**PC O-16:2_22:6**

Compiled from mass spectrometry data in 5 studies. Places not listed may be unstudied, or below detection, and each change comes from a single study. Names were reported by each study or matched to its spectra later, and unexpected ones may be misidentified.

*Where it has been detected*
  skeletal muscle (Danio rerio)  1 study
  dorsolateral prefrontal cortex (Homo sapiens)  1 study
  heart (Mus musculus)  1 study
  optic chiasm (Xenopus laevis)  1 study

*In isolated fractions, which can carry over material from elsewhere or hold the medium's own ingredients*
  skeletal muscle, mitochondria (Mus musculus)  1 study